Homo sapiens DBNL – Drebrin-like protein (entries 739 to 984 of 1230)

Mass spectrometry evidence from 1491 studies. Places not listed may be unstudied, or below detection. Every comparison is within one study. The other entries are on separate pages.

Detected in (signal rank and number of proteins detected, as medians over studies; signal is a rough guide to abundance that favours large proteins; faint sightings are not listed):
- hepatic progenitor cells [rank 1500 of 3400 (1 study)]
- LNCaP cells [rank 2000 of 6100 (6 studies, 1200 to 3200)]
- brainstem [rank 1600 of 4000 (1 study)]
- tumor pericytes [rank 1900 of 5600 (1 study)]
- hepatocyte-like cells [rank 1500 of 3300 (1 study)]
- ovary [rank 1500 of 3600 (2 studies, 1300 to 1700)]
- substantia nigra [rank 1800 of 5000 (2 studies, 1700 to 1900)]
- pancreatic stroma [rank 1100 of 2000 (1 study)]
- perirhinal cortex [rank 1800 of 4900 (1 study)]
- vertebra [rank 2000 of 5700 (1 study)]
- UPMD2 cells [rank 1500 of 3200 (1 study)]
- right atrial appendage [rank 1600 of 3900 (1 study)]
- HK-2 cells [rank 1800 of 4600 (2 studies, 970 to 2600)]
- nasal mucosa [rank 1600 of 4000 (1 study)]
- HepG2 cells [rank 2100 of 6200 (19 studies, middle half 1600 to 2600)]
- left atrial appendage [rank 1200 of 2200 (1 study)]
- A431/CCKBR cells [rank 1600 of 3500 (1 study)]
- NCI-H23 cells [rank 1900 of 5400 (2 studies, 1400 to 2500)]
- adrenal gland [rank 2100 of 6300 (3 studies, 760 to 2300)]
- VL-17A cells [rank 2100 of 6100 (1 study)]
- hepatocyte spheroids [rank 1500 of 3200 (3 studies)]
- iPSC-derived cardiac cells [rank 2200 of 6800 (1 study)]
- left ventricle [rank 1900 of 5000 (5 studies, 1400 to 2100)]
- proximal tubular epithelial cells [rank 2100 of 6400 (1 study)]
- 2102Ep cells [rank 1500 of 3200 (1 study)]
- MUTZ-3 cells [rank 1700 of 4200 (1 study)]
- colon organoids [rank 1600 of 3300 (3 studies, 650 to 2300)]
- HFFF-TERT fibroblasts (Homo sapiens with Human betaherpesvirus 5) [rank 2300 of 7000 (2 studies, 1900 to 2600)]
- OCI cells [rank 1400 of 2900 (1 study)]
- H460 cells [rank 1900 of 4800 (2 studies, 1600 to 2100)]
- SCaBER cells [rank 2000 of 5400 (1 study)]
- neuroblastoma cells [rank 1100 of 1600 (3 studies, 500 to 1600)]
- myocardium [rank 2100 of 6000 (1 study)]
- DU145 cells [rank 2100 of 6200 (2 studies, 2000 to 2300)]
- pheochromocytoma cells [rank 1600 of 3600 (1 study)]
- LS174T cells [rank 1900 of 4700 (2 studies, 990 to 2800)]
- HFF cells infected with parasites (Toxoplasma gondii with Homo sapiens) [rank 1700 of 4000 (1 study)]
- placenta [rank 1200 of 2000 (2 studies, 920 to 1600)]
- CuFi-5 cells [rank 1700 of 3700 (1 study)]
- A673 cells [rank 2100 of 5900 (2 studies, 1600 to 2700)]
- parietal cortex [rank 1700 of 3700 (1 study)]
- skull [rank 2000 of 5100 (1 study)]
- LNCaP-abl cells [rank 1200 of 1900 (1 study)]
- COR-L24 cells [rank 2600 of 8500 (1 study)]
- NBL-S cells [rank 1700 of 3900 (1 study)]
- cervical squamous cell carcinoma cells [rank 2200 of 6300 (1 study)]
- medulla oblongata [rank 1500 of 2900 (1 study)]
- pancreatic islets [rank 1900 of 4700 (3 studies, 910 to 2100)]
- LUHMES cells [rank 1900 of 4700 (2 studies, 1100 to 2700)]
- KM12SM cells [rank 2300 of 6700 (1 study)]
- CA1 region of hippocampus [rank 2100 of 5300 (1 study)]
- left ventricle myocardium [rank 1500 of 2700 (1 study)]
- skeletal muscle [rank 1800 of 3900 (2 studies, 1500 to 2100)]
- bile duct [rank 2000 of 4600 (1 study)]
- colon goblet cells [rank 2400 of 6800 (1 study)]
- exocrine pancreas parenchyma [rank 1400 of 2500 (1 study)]
- H4 neuroglioma cells [rank 1700 of 3500 (1 study)]
- muscle-tendon tissue [rank 1600 of 3000 (1 study)]
- MEG-01 cells [rank 2500 of 7300 (2 studies, 2300 to 2800)]
- PEO1 cells [rank 2300 of 6300 (1 study)]
- ovarian clear cell carcinoma cells [rank 2300 of 6100 (1 study)]
- interventricular septum [rank 2200 of 5400 (1 study)]
- anus [rank 1500 of 2600 (1 study)]
- iPS cells [rank 2000 of 4300 (3 studies, 1800 to 2300)]
- lung microvascular endothelial cells [rank 2100 of 4600 (1 study)]
- right ventricle myocardium [rank 1600 of 2600 (1 study)]
- meninges [rank 1500 of 2400 (1 study)]
- soleus muscle [rank 2100 of 4700 (2 studies, 1600 to 2700)]
- SW1710 cells [rank 1600 of 2500 (1 study)]
- KM12L4a cells [rank 2300 of 5600 (1 study)]
- trigeminal ganglion [rank 1500 of 2300 (1 study)]
- induced hepatocytes [rank 2400 of 5900 (1 study)]
- diffuse intrinsic pontine glioma cells [rank 1600 of 2600 (1 study)]
- LM2 cells [rank 2800 of 7400 (1 study)]
- amniotic fluid cells [rank 1700 of 2700 (1 study)]
- pancreatic ductal adenocarcinoma xenograft (Homo sapiens with Mus musculus) [rank 1700 of 2800 (1 study)]
- WaGa cells (Homo sapiens with Merkel cell polyomavirus) [rank 2100 of 4200 (1 study)]
- trophectoderm-like cells [rank 3000 of 8600 (1 study)]
- CHLA-266 cells [rank 1700 of 2700 (1 study)]
- SU.86.86 cells [rank 2900 of 7900 (1 study)]
- pancreatic β-like cell spheroids [rank 1600 of 2400 (1 study)]
- occipital artery [rank 2200 of 4200 (1 study)]
- blood [rank 1900 of 3400 (1 study)]
- dental plaque (microbial community with Homo sapiens) [rank 1700 of 2500 (1 study)]
- KYSE-270 cells [rank 3100 of 8300 (1 study)]
- SF188 cells [rank 1800 of 2800 (1 study)]
- pelvis [rank 2600 of 5400 (1 study)]
- entorhinal cortex [rank 2400 of 4800 (1 study)]
- cardiac microtissue [rank 2000 of 3300 (1 study)]
- NCI-H1975 cells [rank 2600 of 5500 (2 studies, 750 to 4400)]
- H1944 cells [rank 1800 of 2700 (1 study)]
- 2-cell embryo [rank 2800 of 6100 (1 study)]
- heart [rank 2300 of 4200 (3 studies, 1700 to 2800)]
- N/TERT-1 keratinocytes [rank 3000 of 6900 (1 study)]
- MKL-1 cells (Homo sapiens with Merkel cell polyomavirus) [rank 2200 of 3900 (1 study)]
- RH36 cells [rank 2400 of 4300 (1 study)]
- germinal vesicle oocytes [rank 2800 of 6000 (1 study)]
- PeTa cells [rank 2200 of 3700 (1 study)]
- OMM2.3 cells [rank 2100 of 3300 (1 study)]
- OV231 cells [rank 3100 of 7200 (1 study)]
- ChiPS4 cells [rank 2300 of 3900 (1 study)]
- HSC-6 cells [rank 2100 of 3200 (1 study)]
- temporal artery [rank 2400 of 4200 (1 study)]
- dentate gyrus [rank 2600 of 4900 (1 study)]
- skull bone marrow [rank 2500 of 4300 (1 study)]
- C3A cells [rank 2300 of 3400 (1 study)]
- vertebra bone marrow [rank 2900 of 5400 (1 study)]
- pelvis bone marrow [rank 2900 of 5500 (1 study)]
- HD-MB03 cells [rank 2700 of 4300 (2 studies, 2300 to 3200)]
- transplanted colon organoids [rank 2900 of 4700 (1 study)]
- D283 Med cells [rank 4200 of 9600 (1 study)]
- iPSC-derived cardiomyocyte differentiation culture [rank 3000 of 4400 (1 study)]
- fibroblasts (Homo sapiens with Human betaherpesvirus 5) [rank 3900 of 6900 (1 study)]
- SK-MEL-147 cells [rank 4200 of 8000 (1 study)]
- BLM cells [rank 4700 of 7700 (1 study)]

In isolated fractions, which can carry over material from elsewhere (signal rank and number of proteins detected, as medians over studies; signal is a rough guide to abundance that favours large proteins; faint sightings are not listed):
- stomach, ultrafiltrate fraction (<10 kDa) [rank 42 of 410 (1 study)]
- stomach, ultrafiltrate below 10 kDa [rank 120 of 1700 (1 study)]
- 3D bone model, culture medium [rank 180 of 2300 (1 study)]
- neutrophils, cytosol [rank 120 of 980 (2 studies, 58 to 190)]
- Jurkat cells, extracellular vesicles [rank 280 of 4100 (2 studies, 13 to 540)]
- endothelial cell-pericyte junctions, cell-cell junctions [rank 120 of 630 (1 study)]
- hippocampus, RIPA buffer extract [rank 320 of 4200 (1 study)]
- hippocampus, lysis buffer extract [rank 350 of 4300 (1 study)]
- hemodialysis filter membrane eluate, eluate [rank 180 of 1000 (1 study)]
- platelets, secretome [rank 240 of 1900 (1 study)]
- IMR-90 cells, insoluble fraction [rank 480 of 7300 (1 study)]
- circulating angiogenic cells, culture medium [rank 210 of 1100 (1 study)]
- platelets, extracellular vesicles [rank 180 of 810 (1 study)]
- seminal plasma, extracellular vesicles [rank 320 of 2200 (1 study)]
- BLaER1 cells, chromatin [rank 500 of 4800 (1 study)]
- wound fluid, peptide fraction (<30 kDa filtrate) [rank 220 of 840 (1 study)]
- fibroblasts, cytosol (Homo sapiens with Murine respirovirus) [rank 600 of 5900 (1 study)]
- fibroblasts, cytosol [rank 610 of 6100 (1 study)]
- iPSC-derived astrocytes, extracellular vesicles [rank 470 of 3600 (1 study)]
- SUIT-2 cells, culture medium [rank 340 of 1900 (1 study)]
- bronchoalveolar lavage fluid, depleted of abundant proteins [rank 320 of 1700 (1 study)]
- HS-5 cells, culture medium [rank 350 of 1900 (1 study)]
- HNSCC cell lines, culture medium [rank 440 of 3000 (1 study)]
- engineered vascular tissue, ECM-enriched extract (guanidine) [rank 720 of 7800 (1 study)]
- IMR-90 cells, soluble fraction [rank 700 of 7100 (1 study)]
- iPSC-derived astrocytes, extracellular vesicles (Homo sapiens with JC polyomavirus) [rank 510 of 3600 (1 study)]
- HEK293F cells, cytoplasm [rank 650 of 5700 (1 study)]
- aorta, anion exchange early peak [rank 300 of 1200 (1 study)]
- LNCaP cells, extracellular vesicles [rank 550 of 3800 (1 study)]
- apoptotic bodies, extracellular vesicles [rank 420 of 2200 (1 study)]
- BEAS-2B cells, cytoplasm [rank 550 of 3800 (1 study)]
- cancer-associated myofibroblasts, culture medium [rank 280 of 1000 (1 study)]
- A549 cells, culture medium [rank 350 of 1400 (1 study)]
- Huh7 cells, cytoplasm [rank 710 of 5700 (1 study)]
- PANC-1 cells, culture medium [rank 520 of 2800 (1 study)]
- cancer-associated fibroblasts, culture medium [rank 640 of 4100 (1 study)]
- angular gyrus, Sarkosyl-soluble fraction [rank 650 of 4000 (1 study)]
- retina, lysis buffer extract [rank 680 of 4400 (1 study)]
- engineered vascular tissue, soluble extract [rank 930 of 8100 (1 study)]
- HEK293 cells, culture medium [rank 520 of 2500 (1 study)]
- cerebral cortex, microvessels [rank 840 of 6100 (1 study)]
- colorectal cancer cell lines, culture medium [rank 700 of 4100 (1 study)]
- brain, sarkosyl-insoluble fraction [rank 560 of 2500 (1 study)]
- primary NK cells, extracellular vesicles [rank 470 of 1700 (1 study)]
- HEK293F cells, cytosol [rank 610 of 2900 (1 study)]
- aorta, anion exchange late peak [rank 460 of 1700 (1 study)]
- DOK cells, migrasomes [rank 550 of 2300 (1 study)]
- blood plasma, extracellular vesicles [rank 600 of 2700 (2 studies, 420 to 780)]
- MDA-MB-231 cells, cytosol [rank 780 of 4200 (1 study)]
- pancreatic cancer cell lines, culture medium [rank 780 of 4100 (1 study)]
- MIA PaCa-2 cells, culture medium [rank 620 of 2600 (1 study)]
- HAP1 cells, nucleus [rank 600 of 2400 (1 study)]
- HBEC34-KT cells, culture medium [rank 890 of 5000 (1 study)]
- BEAS-2B cells, nucleus [rank 750 of 3600 (1 study)]
- iPSC-derived astrocytes, culture medium [rank 720 of 3100 (1 study)]
- BxPC-3 cells, culture medium [rank 650 of 2600 (1 study)]
- U937 cells, culture medium [rank 590 of 2100 (1 study)]
- aorta, whole extract [rank 580 of 2000 (1 study)]
- foreskin fibroblasts, cytoplasm [rank 1000 of 5900 (1 study)]
- KG-1a cells, SMA-resistant membranes [rank 700 of 2700 (1 study)]
- pancreatic stellate cells, culture medium [rank 620 of 2100 (1 study)]
- frontal cortex, sarkosyl-insoluble fraction [rank 630 of 2100 (1 study)]
- lung cancer cell lines, culture medium [rank 900 of 4100 (1 study)]
- MOLM-14 cells, extracellular vesicles [rank 740 of 2800 (1 study)]
- glioblastoma cells, mitochondria-associated membranes [rank 1200 of 7500 (1 study)]
- LS1034 cells, culture medium [rank 1100 of 5700 (1 study)]
- fetal cortex cerebroids, cellular CHAPS-soluble fraction [rank 750 of 2700 (1 study)]
- angular gyrus, sarkosyl-insoluble fraction [rank 1300 of 7500 (1 study)]
- pancreatic cancer cell lines, cell surface [rank 870 of 3600 (1 study)]
- retina, RIPA buffer extract [rank 990 of 4600 (1 study)]
- HEK293T cells, extracellular vesicles [rank 950 of 4200 (1 study)]
- NGP cells, plasma membrane [rank 1100 of 5500 (1 study)]
- K562 cells, NP-40-soluble fraction [rank 1100 of 5400 (1 study)]
- bronchial epithelial cells, mucus [rank 970 of 4000 (1 study)]
- HUVEC, culture medium [rank 860 of 3100 (1 study)]
- NB-EBC1 cells, plasma membrane [rank 1100 of 5000 (1 study)]
- NBL-S cells, plasma membrane [rank 1100 of 4800 (1 study)]
- nasal epithelial cells, mucus [rank 990 of 4000 (1 study)]
- SU-DHL-5 cells, chromatin [rank 910 of 3400 (1 study)]
- metastatic melanoma tissue, extracellular vesicles [rank 1200 of 6000 (1 study)]
- MDA-MB-231 cells, membranes [rank 1100 of 4300 (1 study)]
- SW480 cells, culture medium [rank 1200 of 5100 (1 study)]
- cerebral cortex, synaptoneurosomes [rank 1200 of 5400 (1 study)]
- spinal cord, synaptoneurosomes [rank 1300 of 5500 (1 study)]
- kidney organoids, cellular fraction [rank 1200 of 4100 (1 study)]
- HEK293F cells, nucleus [rank 1300 of 5100 (1 study)]
- vascular smooth muscle cells, extracellular vesicles [rank 1200 of 3900 (1 study)]
- NLF cells, plasma membrane [rank 1200 of 4300 (1 study)]
- neuroblastoma xenograft, plasma membrane [rank 1300 of 4400 (1 study)]
- HEK293 cells, soluble fraction [rank 1300 of 4300 (1 study)]
- LAPC-4 cells, extracellular vesicles [rank 1500 of 5600 (1 study)]

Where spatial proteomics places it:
- cytosol [U2OS cells, NCI-H2009 cells, SGBS adipocytes, iNeurons, HaCaT cells, A549 cells]

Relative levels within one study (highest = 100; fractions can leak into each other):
- haematopoietic and lymphoid cancer cell lines 100, stomach cancer cell lines 77, skin cancer cell lines 61, kidney cancer cell lines 59, down to biliary tract cancer cell lines 26
- SK-BR-3 cells 100, HCC70 cells 83, MCF7 cells 63, HCC1937 cells 61, down to LCC2 cells 45
- T47D cells 100, MDA-MB-157 cells 85, MCF7 cells 76, HCC1143 cells 75, down to HCC38 cells 55
- neural progenitor cells 100, cortical neurons 92, induced pluripotent stem cells 37
- foreskin fibroblasts 100, embryoid bodies 46, induced pluripotent stem cells 31
- HT-29 cells 100, RKO cells 60, induced pluripotent stem cells 35
- foreskin fibroblasts 100, embryoid bodies 59, embryonic stem cells 54
- foreskin fibroblasts 100, embryoid bodies 64, embryonic stem cells 47
- MM1 cells 100, OCI-AML3 cells 83, MV4-11 cells 83, OCI-AML2 cells 83, down to UT-7 cells 22
- SK-MEL-3 cells 100, G-361 cells 95, SK-MEL-1 cells 86, RPMI-7951 cells 75, down to SH-4 cells 41
- Kasumi-10 cells 100, TALL-104 cells 98, COG-LL-394h cells 93, CCRF-SB cells 87, down to SEM cells 28
- TT cells 100, COR-L24 cells 61, SU.86.86 cells 44, KYSE-270 cells 41
- foreskin fibroblasts 100, embryonic stem cells 46, 2102Ep cells 38
- MKN cells 100, NUGC cells 84, HFE cells 43
- HUVEC 100, iPSC-derived endothelial cells 71, induced pluripotent stem cells 18
- fractions of trophectoderm stem cells: whole 100, extracellular vesicles 70
- CAL-33 cells 100, SK-N-AS cells 60, Jurkat cells 48, HEK293T cells 32
- RPE1 cells 100, U2OS cells 86, HEK293T cells 53, HCT116 cells 45
- SNU-387 cells 100, Hep3B cells 80, HLF cells 61, PH5CH hepatocytes 52, down to HepG2 cells 19
- AsPC-1 cells 100, HPAC cells 67, SW1990 cells 67, PANC-1 cells 66, down to Panc 10.05 cells 41
- SNU-387 cells 100, Hep3B cells 81, HLF cells 61, PH5CH-LTm cells 55, down to HepG2 cells 20
- NCI-H1975 cells culture medium 100, NCI-H23 cells culture medium 42, NCI-H1437 cells culture medium 31
- pancreatic stellate cells 100, PANC-1 and stellate cell co-culture 40, PANC-1 cells 38
- CaOV3 cells 100, JHOC-5 cells 54, ES-2 cells 54, KURAMOCHI cells 51, down to SK-OV-3 cells 27
- NOMO-1 cells 100, K562 cells 36, MOLM-16 cells 24
- fractions of HEK293T cells: whole 100, microsomes 60, REEP5-positive ER membrane vesicles 51
- fractions of aorta: anion exchange early peak 100, anion exchange late peak 18, whole extract 16

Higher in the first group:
- human A673 Ewing sarcoma cells with doxycycline-inducible EWSR1-FLI1 shRNA; doxycycline-induced EWSR1-FLI1 knockdown vs untreated: 1.9-fold (n=3)
- blood plasma fractions of elderly patients after depletion of abundant proteins; activated platelet-rich plasma vs platelet-poor plasma: 18-fold (n=32)
- human BT-549 breast cancer cells vs human MCF-10A breast epithelial cells; BT-549 triple-negative breast cancer cells vs non-tumorigenic MCF-10A cells: 1.7-fold (n=9)
- human Calu-3 cells; SARS-CoV-2 infection (24 h) vs mock: 1.8-fold (n=3)
- engineered cardiac microtissues from human embryonic stem cell-derived cardiomyocytes and fibroblasts; hESC-macrophage engraftment vs no macrophages, day 3: 1.9-fold (n=7)
- chronically stimulated human primary CD8+ T cells expanded in culture; TWS119 (7 µmol/L) vs DMSO: 1.6-fold (n=3)
- human cerebral organoids derived from stem cells; day 25 vs day 0 of differentiation: 1.3-fold (n=4)
- human cerebral organoids derived from stem cells; day 43 vs day 0 of differentiation: 1.9-fold (n=4)
- human cerebral organoids derived from stem cells; day 70 vs day 0 of differentiation: 1.9-fold (n=4)
- human cerebral organoids derived from stem cells; day 120 vs day 0 of differentiation: 1.7-fold (n=4)
- 10-week cortical organoids differentiated from human induced pluripotent stem cells vs human induced pluripotent stem cells (UCLiOO017-A-1 line); cortical organoids (IDMA medium) vs undifferentiated iPSCs: 3-fold (n=3)
- 10-week cortical organoids differentiated from human induced pluripotent stem cells vs human induced pluripotent stem cells (UCLiOO017-A-1 line); cortical organoids (BrainPhys medium) vs undifferentiated iPSCs: 2.1-fold (n=3)